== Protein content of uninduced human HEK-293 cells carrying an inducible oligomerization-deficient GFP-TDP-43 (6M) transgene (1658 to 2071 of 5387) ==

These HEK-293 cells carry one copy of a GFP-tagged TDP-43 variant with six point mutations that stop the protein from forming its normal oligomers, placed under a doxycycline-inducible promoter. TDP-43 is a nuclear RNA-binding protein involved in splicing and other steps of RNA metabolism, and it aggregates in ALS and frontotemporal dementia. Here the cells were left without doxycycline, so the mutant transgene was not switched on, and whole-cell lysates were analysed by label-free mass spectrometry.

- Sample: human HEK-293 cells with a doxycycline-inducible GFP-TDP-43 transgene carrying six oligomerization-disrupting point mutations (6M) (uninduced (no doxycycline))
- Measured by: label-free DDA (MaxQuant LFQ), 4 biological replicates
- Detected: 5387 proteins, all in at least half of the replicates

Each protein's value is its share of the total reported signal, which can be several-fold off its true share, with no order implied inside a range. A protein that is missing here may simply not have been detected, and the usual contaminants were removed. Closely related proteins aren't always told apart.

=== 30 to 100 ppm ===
gene name	description
AAAS	Aladin
AAR2	Protein AAR2 homolog
AARS2	Alanine--tRNA ligase, mitochondrial
AASDHPPT	L-aminoadipate-semialdehyde dehydrogenase-phosphopantetheinyl transferase
ABI1	Abl interactor 1
ABRAXAS2	BRISC complex subunit Abraxas 2
ACADSB	Short/branched chain specific acyl-CoA dehydrogenase, mitochondrial
ACADVL	Very long-chain specific acyl-CoA dehydrogenase, mitochondrial
ACO1	Cytoplasmic aconitate hydratase
ACSL1	Long-chain-fatty-acid--CoA ligase 1
ADD3	Gamma-adducin
ADK	Adenosine kinase
ADPGK	ADP-dependent glucokinase
AGFG1	Arf-GAP domain and FG repeat-containing protein 1
AHCTF1	Protein ELYS
AKAP8	A-kinase anchor protein 8
AKAP8L	A-kinase anchor protein 8-like
ANXA1	Annexin A1
AP2M1	AP-2 complex subunit mu
ARIH1	E3 ubiquitin-protein ligase ARIH1
ARPC1B	Actin-related protein 2/3 complex subunit 1B
ARPC4	Actin-related protein 2/3 complex subunit 4
ASAH1	Acid ceramidase
ASCC3	Activating signal cointegrator 1 complex subunit 3
ASH2L	Set1/Ash2 histone methyltransferase complex subunit ASH2
ASS1	Argininosuccinate synthase
ATOX1	Copper transport protein ATOX1
ATP6V1C1	V-type proton ATPase subunit C 1
ATXN2	Ataxin-2
BAG3	BAG family molecular chaperone regulator 3
BAG6	Large proline-rich protein BAG6
BAIAP2	BAR/IMD domain-containing adapter protein 2
BCAT1	Branched-chain-amino-acid aminotransferase, cytosolic
BLM	RecQ-like DNA helicase BLM
BOD1L1	Biorientation of chromosomes in cell division protein 1-like 1
BPTF	Nucleosome-remodeling factor subunit BPTF
BROX	BRO1 domain-containing protein BROX
BTAF1	TATA-binding protein-associated factor 172
BZW2	eIF5-mimic protein 1
CADM1	Cell adhesion molecule 1
CALD1	Caldesmon
CAMK1	Calcium/calmodulin-dependent protein kinase type 1
CAPN1	Calpain-1 catalytic subunit
CARM1	Histone-arginine methyltransferase CARM1
CARS2	Probable cysteine--tRNA ligase, mitochondrial
CASK	Peripheral plasma membrane protein CASK
CASP8	Caspase-8
CBR3	Carbonyl reductase [NADPH] 3
CCDC86	Coiled-coil domain-containing protein 86
CCT6B	T-complex protein 1 subunit zeta-2
CDC27	Cell division cycle protein 27 homolog
CDH2	Cadherin-2
CDK11A	Cyclin-dependent kinase 11A
CDK12	Cyclin-dependent kinase 12
CDK2	Cyclin-dependent kinase 2
CHAF1A	Chromatin assembly factor 1 subunit A
CHD1	Chromodomain-helicase-DNA-binding protein 1
CHMP4A	Charged multivesicular body protein 4a
CHMP5	Charged multivesicular body protein 5
CISD1	CDGSH iron-sulfur domain-containing protein 1
CKAP2	Cytoskeleton-associated protein 2
CKS1B	Cyclin-dependent kinases regulatory subunit 1
CLASP1	CLIP-associating protein 1
CLASP2	CLIP-associating protein 2
CLCC1	Chloride channel CLIC-like protein 1
CLPP	ATP-dependent Clp protease proteolytic subunit, mitochondrial
CNN2	Calponin-2
CNOT3	CCR4-NOT transcription complex subunit 3
COA3	Cytochrome c oxidase assembly factor 3 homolog, mitochondrial
COIL	Coilin
COPS6	COP9 signalosome complex subunit 6
COPS7B	COP9 signalosome complex subunit 7b
COPS8	COP9 signalosome complex subunit 8
COPZ1	Coatomer subunit zeta-1
COX17	Cytochrome c oxidase copper chaperone
COX7A2	Cytochrome c oxidase subunit 7A2, mitochondrial
CPSF3	Cleavage and polyadenylation specificity factor subunit 3
CPVL	Probable serine carboxypeptidase CPVL
CREB1	Cyclic AMP-responsive element-binding protein 1
CRTAP	Cartilage-associated protein
CSRP2	Cysteine and glycine-rich protein 2
CSTF1	Cleavage stimulation factor subunit 1
CTBP1	C-terminal-binding protein 1
CTNNB1	Catenin beta-1
CTNNBL1	Beta-catenin-like protein 1
CTSB	Cathepsin B
CUL4A	Cullin-4A
CUX1	Homeobox protein cut-like 1
CWC27	Spliceosome-associated protein CWC27 homolog
CYB5A	Cytochrome b5
CYCS	Cytochrome c
CYP51A1	Lanosterol 14-alpha demethylase
DCUN1D5	DCN1-like protein 5
DDI2	Protein DDI1 homolog 2
DDX50	ATP-dependent RNA helicase DDX50
DDX52	Probable ATP-dependent RNA helicase DDX52
DHCR24	Delta(24)-sterol reductase
DHX37	Probable ATP-dependent RNA helicase DHX37
DIABLO	Diablo IAP-binding mitochondrial protein
DIMT1	Dimethyladenosine transferase
DLG1	Disks large homolog 1
DLGAP5	Disks large-associated protein 5
DNAAF5	Dynein axonemal assembly factor 5
DNAJB6	DnaJ homolog subfamily B member 6
DNAJC10	DnaJ homolog subfamily C member 10
DOCK7	Dedicator of cytokinesis protein 7
DPM1	Dolichol-phosphate mannosyltransferase subunit 1
DSC2	Desmocollin-2
DYNLL1	Dynein light chain 1, cytoplasmic
ECHDC1	Ethylmalonyl-CoA decarboxylase
ECI1	Enoyl-CoA delta isomerase 1, mitochondrial
EEF1E1	Eukaryotic translation elongation factor 1 epsilon-1
EFHD2	EF-hand domain-containing protein D2
EIF2AK2	Interferon-induced, double-stranded RNA-activated protein kinase
EIF2B1	Translation initiation factor eIF2B subunit alpha
EIF2D	Eukaryotic translation initiation factor 2D
ESF1	ESF1 homolog
ESYT2	Extended synaptotagmin-2
EXOC8	Exocyst complex component 8
EXOSC4	Exosome complex component RRP41
EXOSC6	Exosome complex component MTR3
EXOSC7	Exosome complex component RRP42
FAM114A2	Protein FAM114A2
FECH	Ferrochelatase, mitochondrial
FMR1	Fragile X messenger ribonucleoprotein 1
FXN	Frataxin, mitochondrial
FXR2	RNA-binding protein FXR2
GALK1	Galactokinase
GALNT2	Polypeptide N-acetylgalactosaminyltransferase 2
GAPVD1	GTPase-activating protein and VPS9 domain-containing protein 1
GBF1	Golgi-specific brefeldin A-resistance guanine nucleotide exchange factor 1
GCC2	GRIP and coiled-coil domain-containing protein 2
GLUL	Glutamine synthetase
GNA11	Guanine nucleotide-binding protein subunit alpha-11
GNG5	Guanine nucleotide-binding protein G(I)/G(S)/G(O) subunit gamma-5
GNPDA1	Glucosamine-6-phosphate deaminase 1
GNS	N-acetylglucosamine-6-sulfatase
GOLGA5	Golgin subfamily A member 5
GORASP2	Golgi reassembly-stacking protein 2
GSK3A	Glycogen synthase kinase-3 alpha
GSTK1	Glutathione S-transferase kappa 1
GTF3C1	General transcription factor 3C polypeptide 1
GTF3C5	General transcription factor 3C polypeptide 5
GTPBP1	GTP-binding protein 1
GTPBP10	GTP-binding protein 10
H2AC21	Histone H2A type 2-B
HACL1	2-hydroxyacyl-CoA lyase 1
HAGH	Hydroxyacylglutathione hydrolase, mitochondrial
HAUS1	HAUS augmin-like complex subunit 1
HDAC2	Histone deacetylase 2
HDDC2	5'-deoxynucleotidase HDDC2
HEATR3	HEAT repeat-containing protein 3
HEXA	Beta-hexosaminidase subunit alpha
HEXIM1	Protein HEXIM1
HIBADH	3-hydroxyisobutyrate dehydrogenase, mitochondrial
HMGA1	High mobility group protein HMG-I/HMG-Y
HSD17B12	Very-long-chain 3-oxoacyl-CoA reductase
HTATSF1	17S U2 SnRNP complex component HTATSF1
IGBP1	Immunoglobulin-binding protein 1
IGF2R	Cation-independent mannose-6-phosphate receptor
ILKAP	Integrin-linked kinase-associated serine/threonine phosphatase 2C
IPO11	Importin-11
IRF2BP1	Interferon regulatory factor 2-binding protein 1
KCTD12	BTB/POZ domain-containing protein KCTD12
KDM3B	Lysine-specific demethylase 3B
KRI1	Protein KRI1 homolog
KYAT3	Kynurenine--oxoglutarate transaminase 3
LACTB2	Endoribonuclease LACTB2
LARP7	La-related protein 7
LCLAT1	Lysocardiolipin acyltransferase 1
LRBA	Lipopolysaccharide-responsive and beige-like anchor protein
LUC7L	Putative RNA-binding protein Luc7-like 1
LUZP1	Leucine zipper protein 1
LYN	Tyrosine-protein kinase Lyn
LYPLA1	Acyl-protein thioesterase 1
LYPLA2	Acyl-protein thioesterase 2
MAGED2	Melanoma-associated antigen D2
MAGOH	Protein mago nashi homolog
MAP1LC3B/MAP1LC3B2/MAP1LC3A	Microtubule-associated protein 1 light chain 3 beta
MAP2K1	Dual specificity mitogen-activated protein kinase kinase 1
MAPRE2	Microtubule-associated protein RP/EB family member 2
MCFD2	Multiple coagulation factor deficiency protein 2
MEPCE	7SK snRNA methylphosphate capping enzyme
MLEC	Malectin
MOGS	Mannosyl-oligosaccharide glucosidase
MPHOSPH10	U3 small nucleolar ribonucleoprotein protein MPP10
MPRIP	Myosin phosphatase Rho-interacting protein
MRI1	Methylthioribose-1-phosphate isomerase
MRPL11	Large ribosomal subunit protein uL11m
MRPL16	Large ribosomal subunit protein uL16m
MRPL17	Large ribosomal subunit protein bL17m
MRPL23	Large ribosomal subunit protein uL23m
MRPL24	Large ribosomal subunit protein uL24m
MRPL38	Large ribosomal subunit protein mL38
MRPL39	Large ribosomal subunit protein mL39
MRPL49	Large ribosomal subunit protein mL49
MRPS15	Small ribosomal subunit protein uS15m
MRPS2	Small ribosomal subunit protein uS2m
MRPS23	Small ribosomal subunit protein mS23
MRPS34	Small ribosomal subunit protein mS34
MRPS35	Small ribosomal subunit protein mS35
MRRF	Ribosome-recycling factor, mitochondrial
MTAP	S-methyl-5'-thioadenosine phosphorylase
MTCH2	Mitochondrial carrier homolog 2
MYEF2	Myelin expression factor 2
MYO1D	Unconventional myosin-Id
NAPG	Gamma-soluble NSF attachment protein
NCKAP1	Nck-associated protein 1
NDRG3	Protein NDRG3
NDUFA10	NADH dehydrogenase [ubiquinone] 1 alpha subcomplex subunit 10, mitochondrial
NDUFA2	NADH dehydrogenase [ubiquinone] 1 alpha subcomplex subunit 2
NDUFA9	NADH dehydrogenase [ubiquinone] 1 alpha subcomplex subunit 9, mitochondrial
NDUFAF4	NADH dehydrogenase [ubiquinone] 1 alpha subcomplex assembly factor 4
NDUFB11	NADH dehydrogenase [ubiquinone] 1 beta subcomplex subunit 11, mitochondrial
NDUFC2	NADH dehydrogenase [ubiquinone] 1 subunit C2
NDUFS6	NADH dehydrogenase [ubiquinone] iron-sulfur protein 6, mitochondrial
NDUFV1	NADH dehydrogenase [ubiquinone] flavoprotein 1, mitochondrial
NDUFV2	NADH dehydrogenase [ubiquinone] flavoprotein 2, mitochondrial
NEDD8	Ubiquitin-like protein NEDD8
NELFA	Negative elongation factor A
NELFB	Negative elongation factor B
NFS1	Cysteine desulfurase
NHLRC2	NHL repeat-containing protein 2
NHP2	H/ACA ribonucleoprotein complex subunit 2
NIPBL	Nipped-B-like protein
NIPSNAP1	Protein NipSnap homolog 1
NIPSNAP2	Protein NipSnap homolog 2
NIT2	Omega-amidase NIT2
NOC4L	Nucleolar complex protein 4 homolog
NOL10	Nucleolar protein 10
NOL6	Nucleolar protein 6
NOP53	Ribosome biogenesis protein NOP53
NSD2	Histone-lysine N-methyltransferase NSD2
NTMT1	N-terminal Xaa-Pro-Lys N-methyltransferase 1
NTPCR	Cancer-related nucleoside-triphosphatase
NUP35	Nucleoporin NUP35
NUP37	Nucleoporin Nup37
OCIAD1	OCIA domain-containing protein 1
OCLN	Occludin
OGA	Protein O-GlcNAcase
OGFOD1	Prolyl 3-hydroxylase OGFOD1
OGFR	Opioid growth factor receptor
OSBP	Oxysterol-binding protein 1
PAFAH1B1	Platelet-activating factor acetylhydrolase IB subunit beta
PAIP1	Polyadenylate-binding protein-interacting protein 1
PAK4	Serine/threonine-protein kinase PAK 4
PALLD	Palladin
PAM16	Mitochondrial import inner membrane translocase subunit TIM16
PAPSS1	Bifunctional 3'-phosphoadenosine 5'-phosphosulfate synthase 1
PARD3	Partitioning defective 3 homolog
PC	Pyruvate carboxylase, mitochondrial
PCNP	PEST proteolytic signal-containing nuclear protein
PCNT	Pericentrin
PDCD2L	Programmed cell death protein 2-like
PDHX	Pyruvate dehydrogenase protein X component, mitochondrial
PDS5B	Sister chromatid cohesion protein PDS5 homolog B
PDXDC1	Pyridoxal-dependent decarboxylase domain-containing protein 1
PELO	Protein pelota homolog
PEX19	Peroxisomal biogenesis factor 19
PGM2	Phosphopentomutase
PHAX	Phosphorylated adapter RNA export protein
PHKG2	Phosphorylase b kinase gamma catalytic chain, liver/testis isoform
PI4K2A	Phosphatidylinositol 4-kinase type 2-alpha
PKN1	Serine/threonine-protein kinase N1
PLOD1	Procollagen-lysine,2-oxoglutarate 5-dioxygenase 1
PLPBP	Pyridoxal phosphate homeostasis protein
PLS1	Plastin-1
PML	Protein PML
PMM2	Phosphomannomutase 2
POGLUT2	Protein O-glucosyltransferase 2
POGZ	Pogo transposable element with ZNF domain
POLD1	DNA polymerase delta catalytic subunit
POLR1A	DNA-directed RNA polymerase I subunit RPA1
POLR3A	DNA-directed RNA polymerase III subunit RPC1
POLRMT	DNA-directed RNA polymerase, mitochondrial
POMP	Proteasome maturation protein
PPAN	Suppressor of SWI4 1 homolog
PPIH	Peptidyl-prolyl cis-trans isomerase H
PPME1	Protein phosphatase methylesterase 1
PPP1CA	Serine/threonine-protein phosphatase PP1-alpha catalytic subunit
PPP1R7	Protein phosphatase 1 regulatory subunit 7
PPP2R5D	Serine/threonine-protein phosphatase 2A 56 kDa regulatory subunit delta isoform
PPP4R3A	Serine/threonine-protein phosphatase 4 regulatory subunit 3A
PPP6R1	Serine/threonine-protein phosphatase 6 regulatory subunit 1
PRCP	Lysosomal Pro-X carboxypeptidase
PRIM2	DNA primase large subunit
PRKAA1	5'-AMP-activated protein kinase catalytic subunit alpha-1
PRKAR2A	cAMP-dependent protein kinase type II-alpha regulatory subunit
PRRC2B	Protein PRRC2B
PSMB3	Proteasome subunit beta type-3
PTPA	Serine/threonine-protein phosphatase 2A activator
PUM1	Pumilio homolog 1
PUS1	Pseudouridylate synthase 1 homolog
PWP2	Periodic tryptophan protein 2 homolog
PYM1	Partner of Y14 and mago
RAB18	Ras-related protein Rab-18
RAB35	Ras-related protein Rab-35
RAB9A	Ras-related protein Rab-9A
RABGGTA	Geranylgeranyl transferase type-2 subunit alpha
RAD51	DNA repair protein RAD51 homolog 1
RBM22	Pre-mRNA-splicing factor RBM22
RBM34	RNA-binding protein 34
RBM42	RNA-binding protein 42
RCL1	RNA 3'-terminal phosphate cyclase-like protein
RECQL	ATP-dependent DNA helicase Q1
REPS1	RalBP1-associated Eps domain-containing protein 1
REXO2	Oligoribonuclease, mitochondrial
RFC5	Replication factor C subunit 5
RHEB	GTP-binding protein Rheb
RHOT2	Mitochondrial Rho GTPase 2
RIDA	2-iminobutanoate/2-iminopropanoate deaminase
RLIG1	RNA ligase 1
RNASEH2C	Ribonuclease H2 subunit C
RNF114	E3 ubiquitin-protein ligase RNF114
ROCK2	Rho-associated protein kinase 2
RPF2	Ribosome production factor 2 homolog
RPL38	Large ribosomal subunit protein eL38
RPS27L	Ribosomal protein eS27-like
RPS29	Small ribosomal subunit protein uS14
RTN3	Reticulon-3
SCAF11	Protein SCAF11
SCAF8	SR-related and CTD-associated factor 8
SCAMP1	Secretory carrier-associated membrane protein 1
SCO1	Protein SCO1 homolog, mitochondrial
SCO2	Protein SCO2 homolog, mitochondrial
SCRN1	Secernin-1
SDAD1	Protein SDA1 homolog
SEC23B	Protein transport protein Sec23B
SEC61B	Protein transport protein Sec61 subunit beta
SGTB	Small glutamine-rich tetratricopeptide repeat-containing protein beta
SIN3A	Paired amphipathic helix protein Sin3a
SKIC2	Superkiller complex protein 2
SLC25A24	Mitochondrial adenyl nucleotide antiporter SLC25A24
SLC4A1AP	Kanadaptin
SLFN11	Schlafen family member 11
SLU7	Pre-mRNA-splicing factor SLU7
SMARCD2	SWI/SNF-related matrix-associated actin-dependent regulator of chromatin subfamily D member 2
SNAP23	Synaptosomal-associated protein 23
SNCA	Alpha-synuclein
SNRNP40	U5 small nuclear ribonucleoprotein 40 kDa protein
SNX12	Sorting nexin-12
SNX27	Sorting nexin-27
SNX5	Sorting nexin-5
SPCS2	Signal peptidase complex subunit 2
SPECC1	Cytospin-B
SRGAP2	SLIT-ROBO Rho GTPase-activating protein 2
SRSF10	Serine/arginine-rich splicing factor 10
SRSF4	Serine/arginine-rich splicing factor 4
SRSF5	Serine/arginine-rich splicing factor 5
SSR4	Translocon-associated protein subunit delta
STAMBP	STAM-binding protein
STIM1	Stromal interaction molecule 1
STRN3	Striatin-3
STX12	Syntaxin-12
SUCLA2	Succinate--CoA ligase [ADP-forming] subunit beta, mitochondrial
SUGP2	SURP and G-patch domain-containing protein 2
SUMF2	Inactive C-alpha-formylglycine-generating enzyme 2
SYMPK	Symplekin
TACC3	Transforming acidic coiled-coil-containing protein 3
TARS2	Threonine--tRNA ligase, mitochondrial
TBCD	Tubulin-specific chaperone D
TCAF1	TRPM8 channel-associated factor 1
TERF2IP	Telomeric repeat-binding factor 2-interacting protein 1
TEX10	Testis-expressed protein 10
TEX264	Testis-expressed protein 264
THNSL1	Threonine synthase-like 1
THUMPD3	tRNA (guanine(6)-N(2))-methyltransferase THUMP3
TJP1	Tight junction protein 1
TM9SF3	Transmembrane 9 superfamily member 3
TMA16	Translation machinery-associated protein 16
TMED2	Transmembrane emp24 domain-containing protein 2
TMED4	Transmembrane emp24 domain-containing protein 4
TNPO3	Transportin-3
TOMM40	Mitochondrial import receptor subunit TOM40 homolog
TOR1AIP1	Torsin-1A-interacting protein 1
TPD52	Tumor protein D52
TRIP11	Thyroid receptor-interacting protein 11
TRIP12	E3 ubiquitin-protein ligase TRIP12
TRIP13	Pachytene checkpoint protein 2 homolog
TRMT2A	tRNA (uracil-5-)-methyltransferase homolog A
TRMT6	tRNA (adenine(58)-N(1))-methyltransferase non-catalytic subunit TRM6
TRMT61A	tRNA (adenine(58)-N(1))-methyltransferase catalytic subunit TRMT61A
TRUB1	Pseudouridylate synthase TRUB1
TSNAX	Translin-associated protein X
TTN	Titin
TUBGCP2	Gamma-tubulin complex component 2
TXLNG	Gamma-taxilin
TXN2	Thioredoxin, mitochondrial
UBLCP1	Ubiquitin-like domain-containing CTD phosphatase 1
UBR5	E3 ubiquitin-protein ligase UBR5
UBR7	Putative E3 ubiquitin-protein ligase UBR7
UBXN7	UBX domain-containing protein 7
UCK2	Uridine-cytidine kinase 2
UFC1	Ubiquitin-fold modifier-conjugating enzyme 1
UFD1	Ubiquitin recognition factor in ER-associated degradation protein 1
UPF3B	Regulator of nonsense transcripts 3B
UQCC2	Ubiquinol-cytochrome c reductase complex assembly factor 2
USP11	Ubiquitin carboxyl-terminal hydrolase 11
UTP18	U3 small nucleolar RNA-associated protein 18 homolog
VAMP3	Vesicle-associated membrane protein 3
VTA1	Vacuolar protein sorting-associated protein VTA1 homolog
WAPL	Wings apart-like protein homolog
WASL	Actin nucleation-promoting factor WASL
WDR18	WD repeat-containing protein 18
WDR43	WD repeat-containing protein 43
WDR5	WD repeat-containing protein 5
WDR70	WD repeat-containing protein 70
WTAP	Pre-mRNA-splicing regulator WTAP
YRDC	Threonylcarbamoyl-AMP synthase
YTHDC2	3'-5' RNA helicase YTHDC2
YY1	Transcriptional repressor protein YY1
ZCCHC8	Zinc finger CCHC domain-containing protein 8
ZNF598	E3 ubiquitin-protein ligase ZNF598
ZW10	Centromere/kinetochore protein zw10 homolog